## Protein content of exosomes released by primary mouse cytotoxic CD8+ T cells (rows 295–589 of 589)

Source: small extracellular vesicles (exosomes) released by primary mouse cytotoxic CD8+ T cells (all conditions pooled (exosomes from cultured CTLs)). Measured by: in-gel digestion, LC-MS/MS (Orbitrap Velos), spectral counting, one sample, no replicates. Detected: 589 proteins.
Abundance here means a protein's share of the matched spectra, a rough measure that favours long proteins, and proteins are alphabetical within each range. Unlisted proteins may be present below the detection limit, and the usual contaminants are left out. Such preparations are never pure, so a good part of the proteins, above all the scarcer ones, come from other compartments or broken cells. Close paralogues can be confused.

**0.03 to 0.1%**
Gene,Accession,Name,Annotated in
Abcb1b,P06795,ATP-dependent translocase ABCB1,cell membrane and apical cell membrane
Abce1,P61222,ATP-binding cassette sub-family E member 1,cytoplasm and mitochondrion
Acot7,Q91V12,Cytosolic acyl coenzyme A thioester hydrolase,cytoplasm and cytosol
Acsl4,Q9QUJ7,Long-chain-fatty-acid--CoA ligase 4,mitochondrion and peroxisome
Actr1a,P61164,Alpha-centractin,cytoplasm and cytoskeleton
Adcy10,Q8C0T9,Adenylate cyclase type 10,cell membrane and cytoplasm
Adsl,P54822,Adenylosuccinate lyase,
Ak2,Q9WTP6,"Adenylate kinase 2, mitochondrial",mitochondrion
Alcam,Q61490,CD166 antigen,cell membrane and cell projection
Anp32a,O35381,Acidic leucine-rich nuclear phosphoprotein 32 family member A,nucleus and cytoplasm
Anp32e,P97822,Acidic leucine-rich nuclear phosphoprotein 32 family member E,cytoplasm and nucleus
Anxa4,P97429,Annexin A4,zymogen granule membrane
Anxa7,Q07076,Annexin A7,
Ap2a2,P17427,AP-2 complex subunit alpha-2,cell membrane and membrane
Apeh,Q8R146,Acylamino-acid-releasing enzyme,cytoplasm
Arf5,P84084,ADP-ribosylation factor 5,Golgi and cytoplasm
Arf6,P62331,ADP-ribosylation factor 6,cytoplasm and cytosol
Arhgap1,Q5FWK3,Rho GTPase-activating protein 1,cytoplasm
Arhgef1,Q61210,Rho guanine nucleotide exchange factor 1,cytoplasm and membrane
Atp11c,Q9QZW0,Phospholipid-transporting ATPase 11C,cell membrane and endoplasmic reticulum
Atp2b4,Q6Q477,Plasma membrane calcium-transporting ATPase 4,membrane and cell projection
Atrn,Q9WU60,Attractin,cell membrane
Blmh,Q8R016,Bleomycin hydrolase,cytoplasm and cytoplasmic granule
Blvra,Q9CY64,Biliverdin reductase A,cytoplasm and cytosol
Bub3,Q9WVA3,Mitotic checkpoint protein BUB3,nucleus and chromosome
Bzw1,Q9CQC6,eIF5-mimic protein 2,
Cacybp,Q9CXW3,Calcyclin-binding protein,nucleus and cytoplasm
Cad,B2RQC6,Multifunctional protein CAD,cytoplasm and nucleus
Calm1,P0DP26,Calmodulin-1,cytoplasm and cytoskeleton
Capg,P24452,Macrophage-capping protein,nucleus and cytoplasm
Capn1,O35350,Calpain-1 catalytic subunit,cytoplasm and cell membrane
Casp3,P70677,Caspase-3,cytoplasm
Cbx3,P23198,Chromobox protein homolog 3,nucleus
Ccr7,P47774,C-C chemokine receptor type 7,cell membrane
Cd28,P31041,T-cell-specific surface glycoprotein CD28,cell membrane
Cd37,Q61470,Leukocyte antigen CD37,cell membrane
Cd8a,P01731,T-cell surface glycoprotein CD8 alpha chain,cell membrane
Cdk1,P11440,Cyclin-dependent kinase 1,nucleus and cytoplasm
Celf2,Q9Z0H4,CUGBP Elav-like family member 2,nucleus and cytoplasm
Cib1,Q9Z0F4,Calcium and integrin-binding protein 1,membrane and cell membrane
Clec2d,Q91V08,C-type lectin domain family 2 member D,cell membrane
Cnn2,Q08093,Calponin-2,
Copa,Q8CIE6,Coatomer subunit alpha,cytoplasm and Golgi
Copb1,Q9JIF7,Coatomer subunit beta,cytoplasm and Golgi
Copb2,O55029,Coatomer subunit beta',cytoplasm and cytosol
Copg1,Q9QZE5,Coatomer subunit gamma-1,cytoplasm and cytosol
Cops3,O88543,COP9 signalosome complex subunit 3,cytoplasm and nucleus
Coq6,Q8R1S0,"Ubiquinone biosynthesis monooxygenase COQ6, mitochondrial",mitochondrion and Golgi
Coro1c,Q9WUM4,Coronin-1C,cell membrane and cell projection
Coro7,Q9D2V7,Coronin-7,Golgi and cytoplasmic vesicle
Cp,Q61147,Ceruloplasmin,secreted
Cpne1,Q8C166,Copine-1,nucleus and cytoplasm
Crocc,Q8CJ40,Rootletin,cytoplasm and cytoskeleton
Csk,P41241,Tyrosine-protein kinase CSK,cytoplasm and cell membrane
Cxcr3,O88410,C-X-C chemokine receptor type 3,cell membrane
Cycs,P62897,"Cytochrome c, somatic",mitochondrion
D1Pas1/Ddx3x,P16381,Putative ATP-dependent RNA helicase Pl10,
Dars1,Q922B2,"Aspartate--tRNA ligase, cytoplasmic",cytoplasm
Dcps,Q9DAR7,m7GpppX diphosphatase,cytoplasm and nucleus
Dhfr,P00375,Dihydrofolate reductase,mitochondrion and cytoplasm
Dhx9,O70133,ATP-dependent RNA helicase A,nucleus and nucleoplasm
Diaph1,O08808,Protein diaphanous homolog 1,cell membrane and cell projection
Dnaja2,Q9QYJ0,DnaJ homolog subfamily A member 2,membrane
Dnmt1,P13864,DNA (cytosine-5)-methyltransferase 1,nucleus and cytoplasm
Dpp3,Q99KK7,Dipeptidyl peptidase 3,cytoplasm and cytosol
Efhd2,Q9D8Y0,EF-hand domain-containing protein D2,membrane raft
Efr3a,Q8BG67,Protein EFR3 homolog A,cell membrane and cytoplasm
Eftud2,O08810,116 kDa U5 small nuclear ribonucleoprotein component,nucleus
Ehd1,Q9WVK4,EH domain-containing protein 1,recycling endosome membrane and early endosome membrane
Ehd4,Q9EQP2,EH domain-containing protein 4,early endosome membrane and recycling endosome membrane
Eif1ax,Q8BMJ3,"Eukaryotic translation initiation factor 1A, X-chromosomal",cytoplasm
Eif2s3x,Q9Z0N1,"Eukaryotic translation initiation factor 2 subunit 3, X-linked",cytoplasm and cytosol
Eif3c,Q8R1B4,Eukaryotic translation initiation factor 3 subunit C,cytoplasm
Eif3e,P60229,Eukaryotic translation initiation factor 3 subunit E,cytoplasm and nucleus
Eif3f,Q9DCH4,Eukaryotic translation initiation factor 3 subunit F,cytoplasm
Eif3i,Q9QZD9,Eukaryotic translation initiation factor 3 subunit I,cytoplasm
Eif3l,Q8QZY1,Eukaryotic translation initiation factor 3 subunit L,cytoplasm
Elmo1,Q8BPU7,Engulfment and cell motility protein 1,cytoplasm and cell membrane
Eno3,P21550,Beta-enolase,cytoplasm
Eprs1,Q8CGC7,Bifunctional glutamate/proline--tRNA ligase,cytoplasm and cytosol
Esd,Q9R0P3,S-formylglutathione hydrolase,cytoplasm and cytoplasmic vesicle
Esyt1,Q3U7R1,Extended synaptotagmin-1,endoplasmic reticulum and cell membrane
Etf1,Q8BWY3,Eukaryotic peptide chain release factor subunit 1,cytoplasm
Etfa,Q99LC5,"Electron transfer flavoprotein subunit alpha, mitochondrial",mitochondrion
Fdps,Q920E5,Farnesyl pyrophosphate synthase,cytoplasm
Fh,P97807,"Fumarate hydratase, mitochondrial",mitochondrion and cytoplasm
Fkbp4,P30416,Peptidyl-prolyl cis-trans isomerase FKBP4,cytoplasm and cytosol
Flnb,Q80X90,Filamin-B,cytoplasm and cell cortex
Flot1,O08917,Flotillin-1,cell membrane and endosome
Fmnl1,Q9JL26,Formin-like protein 1,cytoplasm and cell membrane
Ftl1,P29391,Ferritin light chain 1,cytoplasm and cytoplasmic vesicle
Fyn/Yes1,P39688,Tyrosine-protein kinase Fyn,cytoplasm and nucleus
G6pdx,Q00612,Glucose-6-phosphate 1-dehydrogenase X,cytoplasm and cytosol
Gbp2,Q9Z0E6,Guanylate-binding protein 2,cytoplasmic vesicle membrane and Golgi
Gcn1,E9PVA8,Stalled ribosome sensor GCN1,cytoplasm
Gimap4,Q99JY3,GTPase IMAP family member 4,cytoplasm and cytosol
Gltp,Q9JL62,Glycolipid transfer protein,cytoplasm
Got1,P05201,"Aspartate aminotransferase, cytoplasmic",cytoplasm
Grap2,O89100,GRB2-related adaptor protein 2,nucleus and cytoplasm
Grb2,Q60631,Growth factor receptor-bound protein 2,nucleus and cytoplasm
Gstp1,P19157,Glutathione S-transferase P 1,cytoplasm and mitochondrion
Gzmb,P04187,"Granzyme B(G,H)",secreted and cytolytic granule
H2-Aa,P14434,"H-2 class II histocompatibility antigen, A-B alpha chain",membrane
H2-Ab1,P14483,"H-2 class II histocompatibility antigen, A beta chain",membrane
H2-Q7,P14429,"H-2 class I histocompatibility antigen, Q7 alpha chain",membrane
Hars1,Q61035,"Histidine--tRNA ligase, cytoplasmic",cytoplasm
Hmgb2,P30681,High mobility group protein B2,nucleus and chromosome
Hnrnpa1,P49312,Heterogeneous nuclear ribonucleoprotein A1,nucleus and cytoplasm
Hnrnpa3,Q8BG05,Heterogeneous nuclear ribonucleoprotein A3,nucleus
Hnrnpd,Q60668,Heterogeneous nuclear ribonucleoprotein D0,nucleus and cytoplasm
Hnrnpf,Q9Z2X1,Heterogeneous nuclear ribonucleoprotein F,nucleus and nucleoplasm
Hnrnph1,O35737,Heterogeneous nuclear ribonucleoprotein H,nucleus and nucleoplasm
Hnrnpl,Q8R081,Heterogeneous nuclear ribonucleoprotein L,nucleus and nucleoplasm
Hnrnpu,Q8VEK3,Heterogeneous nuclear ribonucleoprotein U,nucleus and chromosome
Hpcal1,P62748,Hippocalcin-like protein 1,membrane
Hspd1,P63038,"60 kDa heat shock protein, mitochondrial",mitochondrion
Iars1,Q8BU30,"Isoleucine--tRNA ligase, cytoplasmic",cytoplasm and cytosol
Icos,Q9WVS0,Inducible T-cell costimulator,cell membrane
Ide,Q9JHR7,Insulin-degrading enzyme,cytoplasm and cytosol
Idi1,P58044,Isopentenyl-diphosphate Delta-isomerase 1,peroxisome
Il2ra,P01590,Interleukin-2 receptor subunit alpha,membrane
Ipo7,Q9EPL8,Importin-7,cytoplasm and nucleus
Isyna1,Q9JHU9,Inositol-3-phosphate synthase 1,cytoplasm
Itga4,Q00651,Integrin alpha-4,membrane
Itga6,Q61739,Integrin alpha-6,cell membrane
Jak1,P52332,Tyrosine-protein kinase JAK1,endomembrane system
Kars1,Q99MN1,Lysine--tRNA ligase,cytoplasm and cytosol
Khsrp,Q3U0V1,Far upstream element-binding protein 2,nucleus and cytoplasm
Limd2,Q8BGB5,LIM domain-containing protein 2,cytoplasm and nucleus
Lnpep,Q8C129,Leucyl-cystinyl aminopeptidase,cell membrane and endomembrane system
Mat2a,Q3THS6,S-adenosylmethionine synthase isoform type-2,
Mcm2,P97310,DNA replication licensing factor MCM2,nucleus and chromosome
Mcm4,P49717,DNA replication licensing factor MCM4,nucleus and chromosome
Mcm6,P97311,DNA replication licensing factor MCM6,nucleus and chromosome
Mcm7,Q61881,DNA replication licensing factor MCM7,nucleus and chromosome
Mtap,Q9CQ65,S-methyl-5'-thioadenosine phosphorylase,cytoplasm and nucleus
Mybbp1a,Q7TPV4,Myb-binding protein 1A,nucleus and nucleolus
Myl12b,Q3THE2,Myosin regulatory light chain 12B,
Myl6,Q60605,Myosin light polypeptide 6,
Naca,P70670,"Nascent polypeptide-associated complex subunit alpha, muscle-specific form",cytoplasm and nucleus
Nap1l1,P28656,Nucleosome assembly protein 1-like 1,nucleus and cytoplasm
Nars1,Q8BP47,"Asparagine--tRNA ligase, cytoplasmic",cytoplasm
Ncbp1,Q3UYV9,Nuclear cap-binding protein subunit 1,nucleus and cytoplasm
Ncstn,P57716,Nicastrin,membrane and cytoplasmic vesicle membrane
Npepps,Q11011,Puromycin-sensitive aminopeptidase,cytoplasm and cytosol
Nras,P08556,GTPase NRas,cell membrane and Golgi
Nt5c,Q9JM14,"5'(3')-deoxyribonucleotidase, cytosolic type",cytoplasm
Ola1,Q9CZ30,Obg-like ATPase 1,cytoplasm and nucleus
Ostf1,Q62422,Osteoclast-stimulating factor 1,cytoplasm
Otub1,Q7TQI3,Ubiquitin thioesterase OTUB1,cytoplasm
P01851,P01851,T-cell receptor beta-2 chain C region,membrane
Pa2g4,P50580,Proliferation-associated protein 2G4,cytoplasm and nucleus
Pafah1b2,Q61206,Platelet-activating factor acetylhydrolase IB subunit alpha2,cytoplasm
Pcbp2,Q61990,Poly(rC)-binding protein 2,nucleus and cytoplasm
Pdcd10,Q8VE70,Programmed cell death protein 10,cytoplasm and Golgi
Pdcd4,Q61823,Programmed cell death protein 4,nucleus and cytoplasm
Pdcd6,P12815,Programmed cell death protein 6,endoplasmic reticulum and cytoplasmic vesicle
Pebp1,P70296,Phosphatidylethanolamine-binding protein 1,cytoplasm
Pecam1,Q08481,Platelet endothelial cell adhesion molecule,cell membrane and membrane raft
Pfas,Q5SUR0,Phosphoribosylformylglycinamidine synthase,cytoplasm
Pgls,Q9CQ60,6-phosphogluconolactonase,cytoplasm
Pglyrp2,Q8VCS0,N-acetylmuramoyl-L-alanine amidase,secreted and membrane
Pgm1,Q9D0F9,Phosphoglucomutase-1,cytoplasm
Plec,Q9QXS1,Plectin,cytoplasm and cytoskeleton
Plp2,Q9R1Q7,Proteolipid protein 2,membrane
Pnp,P23492,Purine nucleoside phosphorylase,cytoplasm
Ppa1,Q9D819,Inorganic pyrophosphatase,cytoplasm
Ppid,Q9CR16,Peptidyl-prolyl cis-trans isomerase D,cytoplasm and nucleus
Ppp2cb/Ppp2ca,P62715,Serine/threonine-protein phosphatase 2A catalytic subunit beta isoform,cytoplasm and nucleus
Prdx5,P99029,"Peroxiredoxin-5, mitochondrial",mitochondrion and cytoplasm
Prdx6,O08709,Peroxiredoxin-6,cytoplasm and lysosome
Prep,Q9QUR6,Prolyl endopeptidase,cytoplasm
Prmt1,Q9JIF0,Protein arginine N-methyltransferase 1,nucleus and nucleoplasm
Prmt5,Q8CIG8,Protein arginine N-methyltransferase 5,cytoplasm and nucleus
Prps1,Q9D7G0,Ribose-phosphate pyrophosphokinase 1,
Psmb1,O09061,Proteasome subunit beta type-1,cytoplasm and nucleus
Psmb6,Q60692,Proteasome subunit beta type-6,cytoplasm and nucleus
Psmb8,P28063,Proteasome subunit beta type-8,cytoplasm and nucleus
Psmb9,O35522,Proteasome subunit beta type-9,cytoplasm and nucleus
Psmc2,P46471,26S proteasome regulatory subunit 7,cytoplasm
Psmd1,Q3TXS7,26S proteasome non-ATPase regulatory subunit 1,
Psmd11,Q8BG32,26S proteasome non-ATPase regulatory subunit 11,
Psmd12,Q9D8W5,26S proteasome non-ATPase regulatory subunit 12,
Psmd13,Q9WVJ2,26S proteasome non-ATPase regulatory subunit 13,
Psmd2,Q8VDM4,26S proteasome non-ATPase regulatory subunit 2,
Psmd3,P14685,26S proteasome non-ATPase regulatory subunit 3,
Psmd8,Q9CX56,26S proteasome non-ATPase regulatory subunit 8,
Psme3,P61290,Proteasome activator complex subunit 3,nucleus and cytoplasm
Psph,Q99LS3,Phosphoserine phosphatase,cytoplasm and cytosol
Ptges3,Q9R0Q7,Prostaglandin E synthase 3,cytoplasm
Ptpra,P18052,Receptor-type tyrosine-protein phosphatase alpha,cell membrane and cell junction
Ptprcap,Q64697,Protein tyrosine phosphatase receptor type C-associated protein,membrane
Pygb,Q8CI94,"Glycogen phosphorylase, brain form",
Q8C708,Q8C708,Transmembrane protein C16orf54 homolog,membrane
Rab14,Q91V41,Ras-related protein Rab-14,recycling endosome and early endosome membrane
Rab1a,P62821,Ras-related protein Rab-1A,Golgi and endoplasmic reticulum
Rab1b,Q9D1G1,Ras-related protein Rab-1B,cytoplasm and membrane
Rab21,P35282,Ras-related protein Rab-21,endoplasmic reticulum and Golgi
Rab8b,P61028,Ras-related protein Rab-8B,cell membrane and cytoplasmic vesicle
Rangap1,P46061,Ran GTPase-activating protein 1,cytoplasm and nucleus
Rap2b,P61226,Ras-related protein Rap-2b,recycling endosome membrane
Rars1,Q9D0I9,"Arginine--tRNA ligase, cytoplasmic",cytoplasm and cytosol
Rasa3,Q60790,Ras GTPase-activating protein 3,
Rasgrp2,Q9QUG9,RAS guanyl-releasing protein 2,cytoplasm and cytosol
Rbbp4,Q60972,Histone-binding protein RBBP4,nucleus and chromosome
Rcc2,Q8BK67,Protein RCC2,nucleus and nucleolus
Ripor2,Q80U16,Rho family-interacting cell polarization regulator 2,cytoplasm and cytoskeleton
Rnpep,Q8VCT3,Aminopeptidase B,secreted
Rpl10,Q6ZWV3,Large ribosomal subunit protein uL16,cytoplasm
Rpl10a,P53026,Large ribosomal subunit protein uL1,cytoplasm
Rpl13,P47963,Large ribosomal subunit protein eL13,cytoplasm
Rpl13a,P19253,Large ribosomal subunit protein uL13,cytoplasm
Rpl15,Q9CZM2,Large ribosomal subunit protein eL15,cytoplasm
Rpl17,Q9CPR4,Large ribosomal subunit protein uL22,cytoplasm
Rpl18,P35980,Large ribosomal subunit protein eL18,cytoplasm and cytosol
Rpl19,P84099,Large ribosomal subunit protein eL19,cytoplasm
Rpl22,P67984,Large ribosomal subunit protein eL22,cytoplasm
Rpl24,Q8BP67,Large ribosomal subunit protein eL24,cytoplasm
Rpl26,P61255,Large ribosomal subunit protein uL24,cytoplasm
Rpl27a,P14115,Large ribosomal subunit protein uL15,cytoplasm
Rpl28,P41105,Large ribosomal subunit protein eL28,cytoplasm
Rpl30,P62889,Large ribosomal subunit protein eL30,cytoplasm
Rpl7a,P12970,Large ribosomal subunit protein eL8,cytoplasm
Rpl8,P62918,Large ribosomal subunit protein uL2,cytoplasm
Rpl9,P51410,Large ribosomal subunit protein uL6,cytoplasm
Rps10,P63325,Small ribosomal subunit protein eS10,cytoplasm and nucleus
Rps11,P62281,Small ribosomal subunit protein uS17,cytoplasm and nucleus
Rps12,P63323,Small ribosomal subunit protein eS12,nucleus and nucleolus
Rps13,P62301,Small ribosomal subunit protein uS15,cytoplasm and nucleus
Rps14,P62264,Small ribosomal subunit protein uS11,cytoplasm and nucleus
Rps15a,P62245,Small ribosomal subunit protein uS8,cytoplasm and nucleus
Rps17,P63276,Small ribosomal subunit protein eS17,cytoplasm and nucleus
Rps19,Q9CZX8,Small ribosomal subunit protein eS19,cytoplasm and nucleus
Rps2,P25444,Small ribosomal subunit protein uS5,cytoplasm and nucleus
Rps23,P62267,Small ribosomal subunit protein uS12,cytoplasm and cytosol
Rps25,P62852,Small ribosomal subunit protein eS25,cytoplasm
Rps26,P62855,Small ribosomal subunit protein eS26,cytoplasm and cytosol
Rps27,Q6ZWU9,Small ribosomal subunit protein eS27,cytoplasm and nucleus
Rps6,P62754,Small ribosomal subunit protein eS6,cytoplasm and nucleus
Rps7,P62082,Small ribosomal subunit protein eS7,cytoplasm and cytoskeleton
Rps8,P62242,Small ribosomal subunit protein eS8,cytoplasm and membrane
Rrm1,P07742,Ribonucleoside-diphosphate reductase large subunit,cytoplasm
Sae1,Q9R1T2,SUMO-activating enzyme subunit 1,nucleus
Sar1b,Q9CQC9,Small COPII coat GTPase SAR1B,endoplasmic reticulum and Golgi
Sars1,P26638,"Serine--tRNA ligase, cytoplasmic",cytoplasm and nucleus
Sbf1,Q6ZPE2,Myotubularin-related protein 5,cytoplasm and perinuclear region
Sell,P18337,L-selectin,cell membrane
Selplg,Q62170,P-selectin glycoprotein ligand 1,cell membrane
Sema4a,Q62178,Semaphorin-4A,cell membrane
Septin11,Q8C1B7,Septin-11,cytoplasm and cytoskeleton
Septin7,O55131,Septin-7,cytoplasm and chromosome
Sf3b1,Q99NB9,Splicing factor 3B subunit 1,nucleus
Sfpq,Q8VIJ6,"Splicing factor, proline- and glutamine-rich",nucleus and cytoplasm
Sh2d1a,O88890,SH2 domain-containing protein 1A,cytoplasm
Sh3kbp1,Q8R550,SH3 domain-containing kinase-binding protein 1,cytoplasm and cytoskeleton
Shmt1,P50431,"Serine hydroxymethyltransferase, cytosolic",cytoplasm
Sit1,Q8C503,Signaling threshold-regulating transmembrane adapter 1,cell membrane
Skap1,Q3UUV5,Src kinase-associated phosphoprotein 1,cytoplasm and nucleus
Slamf6,Q9ET39,SLAM family member 6,cell membrane
Slc1a4,O35874,Neutral amino acid transporter A,membrane and melanosome
Smc4,Q8CG47,Structural maintenance of chromosomes protein 4,nucleus and cytoplasm
Snd1,Q78PY7,Staphylococcal nuclease domain-containing protein 1,cytoplasm and nucleus
Snrpa1,P57784,U2 small nuclear ribonucleoprotein A',nucleus
Snrpb/Snrpn,P27048,Small nuclear ribonucleoprotein-associated protein B,cytoplasm and cytosol
Snrpd2,P62317,Small nuclear ribonucleoprotein Sm D2,cytoplasm and cytosol
Snrpd3,P62320,Small nuclear ribonucleoprotein Sm D3,cytoplasm and cytosol
Srgap2,Q91Z67,SLIT-ROBO Rho GTPase-activating protein 2,cell membrane and cell projection
Ssb,P32067,Lupus La protein homolog,nucleus
St13,Q99L47,Hsc70-interacting protein,cytoplasm
Stat1,P42225,Signal transducer and activator of transcription 1,cytoplasm and nucleus
Stxbp3,Q60770,Syntaxin-binding protein 3,cytoplasm and cytosol
Sumo2,P61957,Small ubiquitin-related modifier 2,nucleus and pml body
Tbc1d10a,P58802,TBC1 domain family member 10A,cell projection and microvillus
Tbc1d10c,Q8C9V1,Carabin,
Tmc8,Q7TN58,Transmembrane channel-like protein 8,endoplasmic reticulum and Golgi
Tnpo1,Q8BFY9,Transportin-1,cytoplasm and nucleus
Top2a,Q01320,DNA topoisomerase 2-alpha,cytoplasm and nucleus
Tpm3,P21107,Tropomyosin alpha-3 chain,cytoplasm and cytoskeleton
Tpt1,P63028,Translationally-controlled tumor protein,cytoplasm
Tsg101,Q61187,Tumor susceptibility gene 101 protein,cytoplasm and early endosome membrane
Tsn,Q62348,Translin,cytoplasm and nucleus
Ttll12,Q3UDE2,Tubulin--tyrosine ligase-like protein 12,cytoplasm and midbody
Tuba4a,P68368,Tubulin alpha-4A chain,cytoplasm and cytoskeleton
Twf2,Q9Z0P5,Twinfilin-2,cytoplasm and cytoskeleton
Txnrd1,Q9JMH6,"Thioredoxin reductase 1, cytoplasmic",cytoplasm
U2af2,P26369,Splicing factor U2AF 65 kDa subunit,nucleus
Uba2,Q9Z1F9,SUMO-activating enzyme subunit 2,cytoplasm and nucleus
Ube2d3/Ube2d2,P61079,Ubiquitin-conjugating enzyme E2 D3,cell membrane and endosome membrane
Ube2l3,P68037,Ubiquitin-conjugating enzyme E2 L3,nucleus and cytoplasm
Ube2v1,Q9CZY3,Ubiquitin-conjugating enzyme E2 variant 1,nucleus
Uchl3,Q9JKB1,Ubiquitin carboxyl-terminal hydrolase isozyme L3,cytoplasm
Usp5,P56399,Ubiquitin carboxyl-terminal hydrolase 5,cytoplasm and stress granule
Vim,P20152,Vimentin,cytoplasm and cytoskeleton
Vps28,Q9D1C8,Vacuolar protein sorting-associated protein 28 homolog,cell membrane and late endosome membrane
Yars1,Q91WQ3,"Tyrosine--tRNA ligase, cytoplasmic",cytoplasm and nucleus